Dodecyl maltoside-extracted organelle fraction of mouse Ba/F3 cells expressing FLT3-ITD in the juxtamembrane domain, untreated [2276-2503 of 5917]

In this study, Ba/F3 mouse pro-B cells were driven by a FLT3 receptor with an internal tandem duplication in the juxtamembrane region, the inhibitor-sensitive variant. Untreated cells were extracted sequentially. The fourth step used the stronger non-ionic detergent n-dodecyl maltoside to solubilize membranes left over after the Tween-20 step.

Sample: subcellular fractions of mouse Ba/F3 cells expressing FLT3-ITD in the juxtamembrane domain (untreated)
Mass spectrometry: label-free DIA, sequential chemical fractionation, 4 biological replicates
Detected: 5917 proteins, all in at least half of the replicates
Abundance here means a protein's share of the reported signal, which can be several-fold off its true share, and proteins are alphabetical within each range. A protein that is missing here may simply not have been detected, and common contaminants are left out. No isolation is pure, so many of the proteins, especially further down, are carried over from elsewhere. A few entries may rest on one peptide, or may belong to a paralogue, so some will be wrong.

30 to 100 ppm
4930407I10Rik
Abcb8 Mitochondrial potassium channel ATP-binding subunit
Abhd17c Alpha/beta hydrolase domain-containing protein 17C
Acad12
Acbd5 Acyl-CoA-binding domain-containing protein 5
Acp2 Lysosomal acid phosphatase
Actn4 Alpha-actinin-4
Adam15 Disintegrin and metalloproteinase domain-containing protein 15
Adam8 Disintegrin and metalloproteinase domain-containing protein 8
Adipor1 Adiponectin receptor protein 1
Aga N(4)-(beta-N-acetylglucosaminyl)-L-asparaginase
Alg1 Chitobiosyldiphosphodolichol beta-mannosyltransferase
Amacr Alpha-methylacyl-CoA racemase
Angpt1 Angiopoietin-1
Ankfy1 Rabankyrin-5
Anp32e Acidic leucine-rich nuclear phosphoprotein 32 family member E
Arfgap2 ADP-ribosylation factor GTPase-activating protein 2
Arl3 ADP-ribosylation factor-like protein 3
Asns Asparagine synthetase [glutamine-hydrolyzing]
Atpaf1 ATP synthase mitochondrial F1 complex assembly factor 1
B3galt6 Beta-1,3-galactosyltransferase 6
Bag6 Large proline-rich protein BAG6
Bcas2 Pre-mRNA-splicing factor SPF27
Bcl2l11 Bcl-2-like protein 11
C3 Complement C3
Cad Multifunctional protein CAD
Camlg Guided entry of tail-anchored proteins factor CAMLG
Capns1 Calpain small subunit 1
Cbfb Core-binding factor subunit beta
Ccar2 Cell cycle and apoptosis regulator protein 2
Ccdc51 Mitochondrial potassium channel
Ccdc71 Coiled-coil domain-containing protein 71
Ccpg1 Cell cycle progression protein 1
Cd37 Leukocyte antigen CD37
Cdc5l Cell division cycle 5-like protein
Cds2 Phosphatidate cytidylyltransferase 2
Cers4 Ceramide synthase 4
Chchd4 Mitochondrial intermembrane space import and assembly protein 40
Clec2i C-type lectin domain family 2 member I
Cndp2 Cytosolic non-specific dipeptidase
Cnot1 CCR4-NOT transcription complex subunit 1
Cnpy4 Protein canopy homolog 4
Coro1c Coronin-1C
Cox11 Cytochrome c oxidase assembly protein COX11, mitochondrial
Cpsf1 Cleavage and polyadenylation specificity factor subunit 1
Creld2 Protein disulfide isomerase Creld2
Csk Tyrosine-protein kinase CSK
Ctnnbl1 Beta-catenin-like protein 1
Daglb Diacylglycerol lipase-beta
Dap Death-associated protein 1
Dctn4 Dynactin subunit 4
Ddx18 ATP-dependent RNA helicase DDX18
Dhfr Dihydrofolate reductase
Dhrs3 Short-chain dehydrogenase/reductase 3
Diaph1 Protein diaphanous homolog 1
Dnlz DNL-type zinc finger protein
Dnmt1 DNA (cytosine-5)-methyltransferase 1
Dock8 Dedicator of cytokinesis protein 8
Dpy19l1 Protein C-mannosyl-transferase DPY19L1
Dr1 Protein Dr1
Edf1 Endothelial differentiation-related factor 1
Eif2a Eukaryotic translation initiation factor 2A
Eif2s3x Eukaryotic translation initiation factor 2 subunit 3, X-linked
Eif4g2 Eukaryotic translation initiation factor 4 gamma 2
Eif5b Eukaryotic translation initiation factor 5B
Elob Elongin-B
Ep400 E1A-binding protein p400
Erap1 Endoplasmic reticulum aminopeptidase 1
Erg28 Ergosterol biosynthetic protein 28 homolog
Etfrf1 Electron transfer flavoprotein regulatory factor 1
Fam45a
Fat1
Fen1 Flap endonuclease 1
Foxred1 FAD-dependent oxidoreductase domain-containing protein 1
Fuca2 Plasma alpha-L-fucosidase
G3bp2 Ras GTPase-activating protein-binding protein 2
Gatad2a Transcriptional repressor p66 alpha
Gba2 Non-lysosomal glucosylceramidase
Gcc2 GRIP and coiled-coil domain-containing protein 2
Glipr1 Glioma pathogenesis-related protein 1
Glipr2 Golgi-associated plant pathogenesis-related protein 1
Glrx Glutaredoxin-1
Glrx2 Glutaredoxin-2, mitochondrial
Golga1 Golgin subfamily A member 1
Golim4 Golgi integral membrane protein 4
Got1 Aspartate aminotransferase, cytoplasmic
Grwd1 Glutamate-rich WD repeat-containing protein 1
Gstp1 Glutathione S-transferase P 1
Gys1 Glycogen [starch] synthase, muscle
H2-DMb2
Hcfc1 Host cell factor 1
Hemk1 MTRF1L release factor glutamine methyltransferase
Hikeshi Protein Hikeshi
Hip1 Huntingtin-interacting protein 1
Hpcal1 Hippocalcin-like protein 1
Hras GTPase HRas
Igsf8 Immunoglobulin superfamily member 8
Il1rap Interleukin-1 receptor accessory protein
Impa1 Inositol monophosphatase 1
Isyna1 Inositol-3-phosphate synthase 1
Kcnn4 Intermediate conductance calcium-activated potassium channel protein 4
Lactb2 Endoribonuclease LACTB2
Larp4b La-related protein 4B
Lgmn Legumain
Lonp2 Lon protease homolog 2, peroxisomal
Mag Myelin-associated glycoprotein
Mapk1 Mitogen-activated protein kinase 1
Mcts1 Malignant T-cell-amplified sequence 1
Mettl8 tRNA N(3)-cytidine methyltransferase METTL8, mitochondrial
Mfsd1 Lysosomal dipeptide transporter MFSD1
Mien1 Migration and invasion enhancer 1
Minpp1 Multiple inositol polyphosphate phosphatase 1
Mocs1 Molybdenum cofactor biosynthesis protein 1
Mrpl35 Large ribosomal subunit protein bL35m
Mt-Cyb Cytochrome b
Mterf3 Transcription termination factor 3, mitochondrial
Mtif3 Translation initiation factor IF-3, mitochondrial
Mtnd4 NADH-ubiquinone oxidoreductase chain 4
Mtor Serine/threonine-protein kinase mTOR
Mul1 Mitochondrial ubiquitin ligase activator of NFKB 1
Myg1 MYG1 exonuclease
Nap1l4 Nucleosome assembly protein 1-like 4
Ncoa4 Nuclear receptor coactivator 4
Necap2 Adaptin ear-binding coat-associated protein 2
Nfkb2 Nuclear factor NF-kappa-B p100 subunit
Nfxl1
Nifk MKI67 FHA domain-interacting nucleolar phosphoprotein
Nit1 Deaminated glutathione amidase
Nme3 Nucleoside diphosphate kinase 3
Nme6 Nucleoside diphosphate kinase 6
Nrros Transforming growth factor beta activator LRRC33
Nudcd3 NudC domain-containing protein 3
Nudt1 Oxidized purine nucleoside triphosphate hydrolase
Nup153 Nuclear pore complex protein Nup153
Nup35 Nucleoporin NUP35
Nxf1 Nuclear RNA export factor 1
Ogt UDP-N-acetylglucosamine--peptide N-acetylglucosaminyltransferase 110 kDa subunit
Padi4 Protein-arginine deiminase type-4
Pdcd6 Programmed cell death protein 6
Pdp1 [Pyruvate dehydrogenase [acetyl-transferring]]-phosphatase 1, mitochondrial
Pet100 Protein PET100 homolog, mitochondrial
Pgp Glycerol-3-phosphate phosphatase
Pi4k2b Phosphatidylinositol 4-kinase type 2-beta
Pnpla6 Patatin-like phospholipase domain-containing protein 6
Polr2c DNA-directed RNA polymerase II subunit RPB3
Polr2e DNA-directed RNA polymerases I, II, and III subunit RPABC1
Ppp2ca Serine/threonine-protein phosphatase 2A catalytic subunit alpha isoform
Prep Prolyl endopeptidase
Prepl Prolyl endopeptidase-like
Prg2 Bone marrow proteoglycan
Prkaca cAMP-dependent protein kinase catalytic subunit alpha
Prpf4 U4/U6 small nuclear ribonucleoprotein Prp4
Prpf40a Pre-mRNA-processing factor 40 homolog A
Psmd8 26S proteasome non-ATPase regulatory subunit 8
Pspc1 Paraspeckle component 1
Purb Transcriptional regulator protein Pur-beta
Pwp1 Periodic tryptophan protein 1 homolog
Pyroxd2 Pyridine nucleotide-disulfide oxidoreductase domain-containing protein 2
Rab22a Ras-related protein Rab-22A
Rab3gap2 Rab3 GTPase-activating protein non-catalytic subunit
Rbm25 RNA-binding protein 25
Rbpms RNA-binding protein with multiple splicing
Rcc1 Regulator of chromosome condensation
Rev1 DNA repair protein REV1
Rnf121 E3 ubiquitin ligase Rnf121
Rpa1 Replication protein A 70 kDa DNA-binding subunit
Rrs1 Ribosome biogenesis regulatory protein homolog
Rsu1 Ras suppressor protein 1
S100a11 Protein S100-A11
Samsn1 SAM domain-containing protein SAMSN-1
Saraf Store-operated calcium entry-associated regulatory factor
Scaf11
Scrib Protein scribble homolog
Sdhaf1 Succinate dehydrogenase assembly factor 1, mitochondrial
Sec31a Protein transport protein Sec31A
Seh1l Nucleoporin SEH1
Sep-02
Sf3b4 Splicing factor 3B subunit 4
Sidt2 SID1 transmembrane family member 2
Sike1 Suppressor of IKBKE 1
Sirt4 NAD-dependent protein lipoamidase sirtuin-4, mitochondrial
Slc25a51 Mitochondrial nicotinamide adenine dinucleotide transporter SLC25A51
Slc35a3 UDP-N-acetylglucosamine transporter
Slc9a1 Sodium/hydrogen exchanger 1
Smarca5 SWI/SNF-related matrix-associated actin-dependent regulator of chromatin subfamily A member 5
Smim12 Small integral membrane protein 12
Smpd4 Sphingomyelin phosphodiesterase 4
Snx12 Sorting nexin-12
Soat1 Sterol O-acyltransferase 1
Srgn Serglycin
Srp19 Signal recognition particle 19 kDa protein
Srsf4 Serine/arginine-rich splicing factor 4
St6gal1 Beta-galactoside alpha-2,6-sialyltransferase 1
Stk24 Serine/threonine-protein kinase 24
Susd6 Sushi domain-containing protein 6
Sytl1 Synaptotagmin-like protein 1
Tapbpl Tapasin-related protein
Tbca Tubulin-specific chaperone A
Tcea1 Transcription elongation factor A protein 1
Tdrd7 Tudor domain-containing protein 7
Tm2d2 TM2 domain-containing protein 2
Tmbim6 Bax inhibitor 1
Tmem192 Transmembrane protein 192
Tmem245 Transmembrane protein 245
Tmem259 Membralin
Tmem41b Transmembrane protein 41B
Tmem63a Mechanosensitive cation channel TMEM63A
Tmlhe Trimethyllysine dioxygenase, mitochondrial
Tmub2 Transmembrane and ubiquitin-like domain-containing protein 2
Tpm1 Tropomyosin alpha-1 chain
Trip12 E3 ubiquitin-protein ligase TRIP12
Trmt11 tRNA (guanine(10)-N(2))-methyltransferase TRMT11
Trmu Mitochondrial tRNA-specific 2-thiouridylase 1
Ttc21b Tetratricopeptide repeat protein 21B
Tvp23b Golgi apparatus membrane protein TVP23 homolog B
U2surp U2 snRNP-associated SURP motif-containing protein
Uchl3 Ubiquitin carboxyl-terminal hydrolase isozyme L3
Ufc1 Ubiquitin-fold modifier-conjugating enzyme 1
Usp10 Ubiquitin carboxyl-terminal hydrolase 10
Usp39 Ubiquitin carboxyl-terminal hydrolase 39
Vps13c Intermembrane lipid transfer protein VPS13C
Vps39 Vam6/Vps39-like protein
Wdr5 WD repeat-containing protein 5
Wdr61
Wrb
Wwp2 NEDD4-like E3 ubiquitin-protein ligase WWP2
Ythdf2 YTH domain-containing family protein 2
Zc3h11a Zinc finger CCCH domain-containing protein 11A